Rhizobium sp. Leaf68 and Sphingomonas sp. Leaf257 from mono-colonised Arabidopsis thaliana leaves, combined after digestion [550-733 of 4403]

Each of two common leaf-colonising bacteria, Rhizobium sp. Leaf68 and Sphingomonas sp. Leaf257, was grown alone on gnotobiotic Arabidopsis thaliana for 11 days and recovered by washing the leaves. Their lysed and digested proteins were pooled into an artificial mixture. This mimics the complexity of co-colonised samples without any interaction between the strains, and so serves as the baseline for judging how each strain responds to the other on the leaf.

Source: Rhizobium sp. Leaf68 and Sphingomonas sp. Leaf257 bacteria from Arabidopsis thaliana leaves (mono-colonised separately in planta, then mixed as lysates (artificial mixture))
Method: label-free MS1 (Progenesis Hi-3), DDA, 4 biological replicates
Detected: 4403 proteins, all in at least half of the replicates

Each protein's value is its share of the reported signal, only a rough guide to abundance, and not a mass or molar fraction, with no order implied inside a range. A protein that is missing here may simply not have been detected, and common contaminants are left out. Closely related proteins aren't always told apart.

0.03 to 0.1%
DNA-directed RNA polymerase beta' subunit (EC 2.7.7.6) (1736231.3.peg.1204) from Rhizobium sp. Leaf68; SSU ribosomal protein S19p (S15e) (1736231.3.peg.2084) from Rhizobium sp. Leaf68; Ribosome recycling factor (1736231.3.peg.2182) from Rhizobium sp. Leaf68; Succinate dehydrogenase flavoprotein subunit (EC 1.3.5.1) (1736231.3.peg.3702) from Rhizobium sp. Leaf68; Inorganic pyrophosphatase (EC 3.6.1.1) (1736231.3.peg.3718) from Rhizobium sp. Leaf68; 3-ketoacyl-CoA thiolase 2 [fadN-fadA-fadE operon] (EC 2.3.1.16) (1736309.3.peg.1648) from Sphingomonas sp. Leaf257; Excinuclease ABC subunit B (1736309.3.peg.2060) from Sphingomonas sp. Leaf257; Probable NADH dehydrogenase/NAD(P)H nitroreductase (1736309.3.peg.3085) from Sphingomonas sp. Leaf257; ATP-dependent hsl protease ATP-binding subunit HslU (1736309.3.peg.3196) from Sphingomonas sp. Leaf257; SSU ribosomal protein S18p @ SSU ribosomal protein S18p, zinc-independent (1736309.3.peg.3457) from Sphingomonas sp. Leaf257; Glutamyl-tRNA synthetase (EC 6.1.1.17) (1736309.3.peg.3666) from Sphingomonas sp. Leaf257; Tol-Pal system beta propeller repeat protein TolB (1736309.3.peg.3800) from Sphingomonas sp. Leaf257; Orotate phosphoribosyltransferase (EC 2.4.2.10) (1736309.3.peg.3823) from Sphingomonas sp. Leaf257; Catalase-peroxidase KatG (EC 1.11.1.21) (1736309.3.peg.3882) from Sphingomonas sp. Leaf257; Oar-like outer membrane protein protein, OmpA family (1736309.3.peg.4060) from Sphingomonas sp. Leaf257.

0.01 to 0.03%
Putrescine ABC transporter putrescine-binding protein PotF (TC 3.A.1.11.2) (1736231.3.peg.1048) from Rhizobium sp. Leaf68; Phosphogluconate dehydratase (EC 4.2.1.12) (1736231.3.peg.1058) from Rhizobium sp. Leaf68; hypothetical protein (1736231.3.peg.1137) from Rhizobium sp. Leaf68; Two-component transcriptional response regulator, LuxR family (1736231.3.peg.1146) from Rhizobium sp. Leaf68; SSU ribosomal protein S12p (S23e) (1736231.3.peg.1199) from Rhizobium sp. Leaf68; LSU ribosomal protein L7p/L12p (P1/P2) (1736231.3.peg.1207) from Rhizobium sp. Leaf68; Transcription antitermination protein NusG (1736231.3.peg.1211) from Rhizobium sp. Leaf68; Non-heme chloroperoxidase (EC 1.11.1.10) (1736231.3.peg.1266) from Rhizobium sp. Leaf68; Metal chaperone, involved in Zn homeostasis (1736231.3.peg.1308) from Rhizobium sp. Leaf68; Large protein containing transglutaminase-like domain (1736231.3.peg.1370) from Rhizobium sp. Leaf68; Uncharacterized protein SMc03999 (1736231.3.peg.1492) from Rhizobium sp. Leaf68; Phosphoglycerate kinase (EC 2.7.2.3) (1736231.3.peg.1511) from Rhizobium sp. Leaf68; hypothetical protein (1736231.3.peg.1572) from Rhizobium sp. Leaf68; Glycine cleavage system H protein (1736231.3.peg.160) from Rhizobium sp. Leaf68; Nitrogen regulation protein NtrX (1736231.3.peg.176) from Rhizobium sp. Leaf68; NADH:flavin oxidoreductases, Old Yellow Enzyme family (1736231.3.peg.1853) from Rhizobium sp. Leaf68; RNA polymerase sigma factor RpoD (1736231.3.peg.1889) from Rhizobium sp. Leaf68.
Protein of unknown function DUF541 (1736231.3.peg.1894) from Rhizobium sp. Leaf68; Alcohol dehydrogenase (EC 1.1.1.1) (1736231.3.peg.1910) from Rhizobium sp. Leaf68; ABC transporter, substrate-binding protein (cluster 1, maltose/g3p/polyamine/iron) (1736231.3.peg.1914) from Rhizobium sp. Leaf68; Aldehyde dehydrogenase (EC 1.2.1.3) (1736231.3.peg.1919) from Rhizobium sp. Leaf68; Protein tyrosine phosphatase (1736231.3.peg.1930) from Rhizobium sp. Leaf68; ABC transporter, substrate-binding protein (cluster 10, nitrate/sulfonate/bicarbonate) (1736231.3.peg.2018) from Rhizobium sp. Leaf68; LSU ribosomal protein L4p (L1e) (1736231.3.peg.2081) from Rhizobium sp. Leaf68; LSU ribosomal protein L14p (L23e) (1736231.3.peg.2090) from Rhizobium sp. Leaf68; LSU ribosomal protein L24p (L26e) (1736231.3.peg.2091) from Rhizobium sp. Leaf68; SSU ribosomal protein S5p (S2e) (1736231.3.peg.2097) from Rhizobium sp. Leaf68; SSU ribosomal protein S11p (S14e) (1736231.3.peg.2103) from Rhizobium sp. Leaf68; Dihydroxy-acid dehydratase (EC 4.2.1.9) (1736231.3.peg.2114) from Rhizobium sp. Leaf68; hypothetical protein (1736231.3.peg.216) from Rhizobium sp. Leaf68; RidA/YER057c/UK114 superfamily, group 1 (1736231.3.peg.2176) from Rhizobium sp. Leaf68; 6-phosphogluconate dehydrogenase, decarboxylating (EC 1.1.1.44) (1736231.3.peg.222) from Rhizobium sp. Leaf68; Cold shock protein of CSP family (1736231.3.peg.2255) from Rhizobium sp. Leaf68; Oligopeptide ABC transporter, substrate-binding protein OppA (TC 3.A.1.5.1) (1736231.3.peg.2484) from Rhizobium sp. Leaf68.
Oxidoreductase, short-chain dehydrogenase/reductase family (1736231.3.peg.2560) from Rhizobium sp. Leaf68; Uncharacterized oxidoreductase Atu4375 (1736231.3.peg.2580) from Rhizobium sp. Leaf68; Dipeptide ABC transporter, substrate-binding protein DppA (TC 3.A.1.5.2) (1736231.3.peg.2583) from Rhizobium sp. Leaf68; Integration host factor beta subunit (1736231.3.peg.3048) from Rhizobium sp. Leaf68; Enoyl-[acyl-carrier-protein] reductase (1736231.3.peg.3080) from Rhizobium sp. Leaf68; 3-hydroxyacyl-[acyl-carrier-protein] dehydratase, FabA form (EC 4.2.1.59) @ Trans-2-decenoyl-[acyl-carrier-protein] isomerase (EC 5.3.3.14) (1736231.3.peg.3082) from Rhizobium sp. Leaf68; Transcription termination protein NusA (1736231.3.peg.3127) from Rhizobium sp. Leaf68; M20 Dipeptidases (1736231.3.peg.3174) from Rhizobium sp. Leaf68; FIG00450156: hypothetical protein (1736231.3.peg.3301) from Rhizobium sp. Leaf68; Pyridoxal kinase (EC 2.7.1.35) (1736231.3.peg.3302) from Rhizobium sp. Leaf68; Translation initiation factor 3 (1736231.3.peg.3412) from Rhizobium sp. Leaf68; Flavin-containing monooxygenase (1736231.3.peg.3448) from Rhizobium sp. Leaf68; Dihydrolipoamide dehydrogenase of 2-oxoglutarate dehydrogenase (EC 1.8.1.4) (1736231.3.peg.3690) from Rhizobium sp. Leaf68; FIG006581: hypothetical protein (1736231.3.peg.3713) from Rhizobium sp. Leaf68; ABC transporter, substrate-binding protein PA3836 (1736231.3.peg.3728) from Rhizobium sp. Leaf68; Pyruvate carboxylase (EC 6.4.1.1) (1736231.3.peg.3785) from Rhizobium sp. Leaf68; Aspartyl-tRNA(Asn) amidotransferase subunit A (EC 6.3.5.6) @ Glutamyl-tRNA(Gln) amidotransferase subunit A (EC 6.3.5.7) (1736231.3.peg.380) from Rhizobium sp. Leaf68.
3-isopropylmalate dehydrogenase (EC 1.1.1.85) (1736231.3.peg.3810) from Rhizobium sp. Leaf68; LSU ribosomal protein L21p (1736231.3.peg.3817) from Rhizobium sp. Leaf68; 2-polyprenyl-3-methyl-6-methoxy-1,4-benzoquinol hydroxylase (1736231.3.peg.3850) from Rhizobium sp. Leaf68; Leucyl-tRNA synthetase (EC 6.1.1.4) (1736231.3.peg.3857) from Rhizobium sp. Leaf68; ABC transporter, substrate-binding protein (cluster 2, ribose/xylose/arabinose/galactose) (1736231.3.peg.3883) from Rhizobium sp. Leaf68; Adenosylhomocysteinase (EC 3.3.1.1) (1736231.3.peg.3930) from Rhizobium sp. Leaf68; Malate synthase G (EC 2.3.3.9) (1736231.3.peg.3948) from Rhizobium sp. Leaf68; Glycerol-3-phosphate ABC transporter, substrate-binding protein UgpB (1736231.3.peg.4026) from Rhizobium sp. Leaf68; Electron transfer flavoprotein, beta subunit (1736231.3.peg.4093) from Rhizobium sp. Leaf68; Protein translocase subunit SecA (1736231.3.peg.4119) from Rhizobium sp. Leaf68; LSU ribosomal protein L28p @ LSU ribosomal protein L28p, zinc-independent (1736231.3.peg.4408) from Rhizobium sp. Leaf68; hypothetical protein (1736231.3.peg.444) from Rhizobium sp. Leaf68; Phosphate ABC transporter, ATP-binding protein PstB (TC 3.A.1.7.1) (1736231.3.peg.4544) from Rhizobium sp. Leaf68; Glucose-6-phosphate isomerase (EC 5.3.1.9) (1736231.3.peg.4614) from Rhizobium sp. Leaf68; Nitrogen regulatory protein P-II (1736231.3.peg.55) from Rhizobium sp. Leaf68; Tas protein, an NADP(H)-dependent aldo-keto reductase (1736231.3.peg.563) from Rhizobium sp. Leaf68; Phosphatidylserine decarboxylase (EC 4.1.1.65) (1736231.3.peg.592) from Rhizobium sp. Leaf68.
hypothetical protein (1736231.3.peg.601) from Rhizobium sp. Leaf68; Oxidoreductase, aldo/keto reductase family (1736231.3.peg.798) from Rhizobium sp. Leaf68; Peroxiredoxin (1736231.3.peg.877) from Rhizobium sp. Leaf68; Exodeoxyribonuclease VII small subunit (EC 3.1.11.6) (1736231.3.peg.914) from Rhizobium sp. Leaf68; NAD-dependent epimerase/dehydratase (1736309.3.peg.1008) from Sphingomonas sp. Leaf257; Dipeptidyl aminopeptidases/acylaminoacyl-peptidases (1736309.3.peg.1047) from Sphingomonas sp. Leaf257; hypothetical protein (1736309.3.peg.1075) from Sphingomonas sp. Leaf257; hypothetical protein (1736309.3.peg.1115) from Sphingomonas sp. Leaf257; Glucose-methanol-choline (GMC) oxidoreductase:NAD binding site (1736309.3.peg.112) from Sphingomonas sp. Leaf257; hypothetical protein (1736309.3.peg.1255) from Sphingomonas sp. Leaf257; Glutathione synthetase (EC 6.3.2.3) (1736309.3.peg.1409) from Sphingomonas sp. Leaf257; hypothetical protein (1736309.3.peg.1411) from Sphingomonas sp. Leaf257; hypothetical protein (1736309.3.peg.1423) from Sphingomonas sp. Leaf257; Protein translocase subunit SecD (1736309.3.peg.1454) from Sphingomonas sp. Leaf257; hypothetical protein (1736309.3.peg.1466) from Sphingomonas sp. Leaf257; Glucoamylase (EC 3.2.1.3) (1736309.3.peg.1507) from Sphingomonas sp. Leaf257; hypothetical protein (1736309.3.peg.1536) from Sphingomonas sp. Leaf257.
Electron transfer flavoprotein, beta subunit (1736309.3.peg.1643) from Sphingomonas sp. Leaf257; hypothetical protein (1736309.3.peg.1644) from Sphingomonas sp. Leaf257; hypothetical protein (1736309.3.peg.1645) from Sphingomonas sp. Leaf257; Efflux transport system, outer membrane factor (OMF) lipoprotein (1736309.3.peg.1651) from Sphingomonas sp. Leaf257; RNA polymerase sigma factor RpoD (1736309.3.peg.1673) from Sphingomonas sp. Leaf257; hypothetical protein (1736309.3.peg.1799) from Sphingomonas sp. Leaf257; Aspartyl-tRNA(Asn) amidotransferase subunit B (EC 6.3.5.6) @ Glutamyl-tRNA(Gln) amidotransferase subunit B (EC 6.3.5.7) (1736309.3.peg.1800) from Sphingomonas sp. Leaf257; Acetolactate synthase large subunit (EC 2.2.1.6) (1736309.3.peg.1817) from Sphingomonas sp. Leaf257; hypothetical protein (1736309.3.peg.1857) from Sphingomonas sp. Leaf257; hypothetical protein (1736309.3.peg.1862) from Sphingomonas sp. Leaf257; Cystathionine beta-synthase (EC 4.2.1.22) (1736309.3.peg.1881) from Sphingomonas sp. Leaf257; Potassium efflux system KefA protein / Small-conductance mechanosensitive channel (1736309.3.peg.1975) from Sphingomonas sp. Leaf257; Proline dehydrogenase (EC 1.5.5.2) / Delta-1-pyrroline-5-carboxylate dehydrogenase (EC 1.2.1.88) (1736309.3.peg.1976) from Sphingomonas sp. Leaf257; hypothetical protein (1736309.3.peg.2024) from Sphingomonas sp. Leaf257; hypothetical protein (1736309.3.peg.2179) from Sphingomonas sp. Leaf257; Glucose-1-phosphate thymidylyltransferase (EC 2.7.7.24) (1736309.3.peg.2212) from Sphingomonas sp. Leaf257; hypothetical protein (1736309.3.peg.2333) from Sphingomonas sp. Leaf257.
RNA-binding protein Hfq (1736309.3.peg.2386) from Sphingomonas sp. Leaf257; Acetyl-coenzyme A carboxyl transferase beta chain (EC 6.4.1.2) (1736309.3.peg.2410) from Sphingomonas sp. Leaf257; hypothetical protein (1736309.3.peg.2430) from Sphingomonas sp. Leaf257; hypothetical protein (1736309.3.peg.2445) from Sphingomonas sp. Leaf257; Limit dextrin alpha-1,6-maltotetraose-hydrolase (EC 3.2.1.196) (1736309.3.peg.2446) from Sphingomonas sp. Leaf257; 4-alpha-glucanotransferase (amylomaltase) (EC 2.4.1.25) (1736309.3.peg.2448) from Sphingomonas sp. Leaf257; Glutamine--fructose-6-phosphate aminotransferase [isomerizing] (EC 2.6.1.16) (1736309.3.peg.2465) from Sphingomonas sp. Leaf257; Chemotaxis response regulator protein-glutamate methylesterase CheB (EC 3.1.1.61) (1736309.3.peg.2744) from Sphingomonas sp. Leaf257; Phosphoenolpyruvate carboxylase (EC 4.1.1.31) (1736309.3.peg.2846) from Sphingomonas sp. Leaf257; NAD-specific glutamate dehydrogenase (EC 1.4.1.2), large form (1736309.3.peg.2857) from Sphingomonas sp. Leaf257; hypothetical protein (1736309.3.peg.2933) from Sphingomonas sp. Leaf257; Uncharacterized protein SPO3846 (1736309.3.peg.2954) from Sphingomonas sp. Leaf257; 3,4-dihydroxy-2-butanone 4-phosphate synthase (EC 4.1.99.12) / GTP cyclohydrolase II (EC 3.5.4.25) (1736309.3.peg.2981) from Sphingomonas sp. Leaf257; Multimodular transpeptidase-transglycosylase (EC 2.4.1.129) (EC 3.4.-.-) (1736309.3.peg.3004) from Sphingomonas sp. Leaf257; LSU ribosomal protein L35p (1736309.3.peg.3012) from Sphingomonas sp. Leaf257; Alkyl hydroperoxide reductase subunit C-like protein (1736309.3.peg.3022) from Sphingomonas sp. Leaf257; Ferric uptake regulation protein FUR (1736309.3.peg.3082) from Sphingomonas sp. Leaf257.
FIG01095310: hypothetical protein (1736309.3.peg.3113) from Sphingomonas sp. Leaf257; Succinyl-CoA synthetase, alpha subunit-related enzymes (1736309.3.peg.3129) from Sphingomonas sp. Leaf257; Catalase-like heme-binding protein (1736309.3.peg.3157) from Sphingomonas sp. Leaf257; 1736309.3.peg.3188 from Sphingomonas sp. Leaf257; Threonyl-tRNA synthetase (EC 6.1.1.3) (1736309.3.peg.3210) from Sphingomonas sp. Leaf257; Ribosomal silencing factor RsfA (1736309.3.peg.3221) from Sphingomonas sp. Leaf257; oxidoreductase of aldo/keto reductase family, subgroup 1 (1736309.3.peg.3227) from Sphingomonas sp. Leaf257; Repair of Iron Centers di-iron protein (1736309.3.peg.3231) from Sphingomonas sp. Leaf257; hypothetical protein (1736309.3.peg.3262) from Sphingomonas sp. Leaf257; Phosphoribosylformylglycinamidine synthase, glutamine amidotransferase subunit (EC 6.3.5.3) (1736309.3.peg.330) from Sphingomonas sp. Leaf257; Outer membrane beta-barrel assembly protein BamB (1736309.3.peg.3325) from Sphingomonas sp. Leaf257; NADH dehydrogenase (EC 1.6.99.3) (1736309.3.peg.3331) from Sphingomonas sp. Leaf257; Acetyl-coenzyme A carboxyl transferase alpha chain (EC 6.4.1.2) (1736309.3.peg.3350) from Sphingomonas sp. Leaf257; GMP synthase [glutamine-hydrolyzing], amidotransferase subunit (EC 6.3.5.2) / GMP synthase [glutamine-hydrolyzing], ATP pyrophosphatase subunit (EC 6.3.5.2) (1736309.3.peg.336) from Sphingomonas sp. Leaf257; Aspartate aminotransferase (EC 2.6.1.1) (1736309.3.peg.3375) from Sphingomonas sp. Leaf257; SSU ribosomal protein S11p (S14e) (1736309.3.peg.339) from Sphingomonas sp. Leaf257; L-glyceraldehyde 3-phosphate reductase (1736309.3.peg.3400) from Sphingomonas sp. Leaf257.
Alanyl-tRNA synthetase (EC 6.1.1.7) (1736309.3.peg.3414) from Sphingomonas sp. Leaf257; CTP synthase (EC 6.3.4.2) (1736309.3.peg.3439) from Sphingomonas sp. Leaf257; 6-phosphogluconolactonase (EC 3.1.1.31), eukaryotic type (1736309.3.peg.3444) from Sphingomonas sp. Leaf257; Glucokinase (EC 2.7.1.2) (1736309.3.peg.3446) from Sphingomonas sp. Leaf257; NADH-ubiquinone oxidoreductase chain D (EC 1.6.5.3) (1736309.3.peg.3690) from Sphingomonas sp. Leaf257; Predicted sucrose-specific TonB-dependent receptor (1736309.3.peg.3767) from Sphingomonas sp. Leaf257; Inorganic pyrophosphatase (EC 3.6.1.1) (1736309.3.peg.3791) from Sphingomonas sp. Leaf257; Fumarylacetoacetase (EC 3.7.1.2) (1736309.3.peg.3843) from Sphingomonas sp. Leaf257; hypothetical protein (1736309.3.peg.3845) from Sphingomonas sp. Leaf257; IMP cyclohydrolase (EC 3.5.4.10) / Phosphoribosylaminoimidazolecarboxamide formyltransferase (EC 2.1.2.3) (1736309.3.peg.3853) from Sphingomonas sp. Leaf257; N-acetylglutamate kinase (EC 2.7.2.8) (1736309.3.peg.3858) from Sphingomonas sp. Leaf257; UDP-N-acetylglucosamine 1-carboxyvinyltransferase (EC 2.5.1.7) (1736309.3.peg.3879) from Sphingomonas sp. Leaf257; Uncharacterized protein CC_3748 (1736309.3.peg.3901) from Sphingomonas sp. Leaf257; Outer membrane beta-barrel assembly protein BamE (1736309.3.peg.3920) from Sphingomonas sp. Leaf257; 2-polyprenyl-3-methyl-6-methoxy-1,4-benzoquinol hydroxylase (1736309.3.peg.3969) from Sphingomonas sp. Leaf257; Sulfur carrier protein ThiS / Thiazole synthase (EC 2.8.1.10) (1736309.3.peg.4118) from Sphingomonas sp. Leaf257; Succinyl-CoA:3-ketoacid-coenzyme A transferase subunit A (EC 2.8.3.5) (1736309.3.peg.4121) from Sphingomonas sp. Leaf257.
Peptide-methionine (R)-S-oxide reductase MsrB (EC 1.8.4.12) (1736309.3.peg.415) from Sphingomonas sp. Leaf257; Ribosome recycling factor (1736309.3.peg.4229) from Sphingomonas sp. Leaf257; 2,3,4,5-tetrahydropyridine-2,6-dicarboxylate N-succinyltransferase (EC 2.3.1.117) (1736309.3.peg.513) from Sphingomonas sp. Leaf257; tRNA-modifying protein YgfZ (1736309.3.peg.542) from Sphingomonas sp. Leaf257; Deoxyuridine 5'-triphosphate nucleotidohydrolase (EC 3.6.1.23) (1736309.3.peg.59) from Sphingomonas sp. Leaf257; SSU ribosomal protein S21p (1736309.3.peg.69) from Sphingomonas sp. Leaf257; Periplasmic thiol:disulfide interchange protein DsbA (1736309.3.peg.706) from Sphingomonas sp. Leaf257; Beta-lactamase class C-like and penicillin binding proteins (PBPs) superfamily (1736309.3.peg.709) from Sphingomonas sp. Leaf257; hypothetical protein (1736309.3.peg.732) from Sphingomonas sp. Leaf257; O-acetylhomoserine sulfhydrylase (EC 2.5.1.49) @ O-succinylhomoserine sulfhydrylase (EC 2.5.1.48) (1736309.3.peg.760) from Sphingomonas sp. Leaf257; GcrA cell cycle regulator (1736309.3.peg.769) from Sphingomonas sp. Leaf257; Peptide-methionine (S)-S-oxide reductase MsrA (EC 1.8.4.11) (1736309.3.peg.828) from Sphingomonas sp. Leaf257; UDP-glucose 4-epimerase (EC 5.1.3.2) (1736309.3.peg.829) from Sphingomonas sp. Leaf257; Oxidoreductase, aldo/keto reductase family (1736309.3.peg.870) from Sphingomonas sp. Leaf257; hypothetical protein (1736309.3.peg.885) from Sphingomonas sp. Leaf257; Methionine gamma-lyase (EC 4.4.1.11) (1736309.3.peg.911) from Sphingomonas sp. Leaf257.